Title: eif1b – Eukaryotic Translation initiation factor 1B, Danio rerio

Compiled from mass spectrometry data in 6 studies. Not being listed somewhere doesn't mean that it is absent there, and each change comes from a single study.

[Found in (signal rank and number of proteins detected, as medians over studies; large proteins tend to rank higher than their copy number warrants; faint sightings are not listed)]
- larval trunk  no. 1300 of 5700 (1 study)
- ventricle  no. 1300 of 5000 (1 study)
- atrium  no. 1400 of 5300 (1 study)
- embryo  no. 1500 of 4600 (2 studies, 1000 to 2000)
- larva  no. 2700 of 6000 (1 study)
- PAC2 cells  no. 3100 of 6400 (1 study)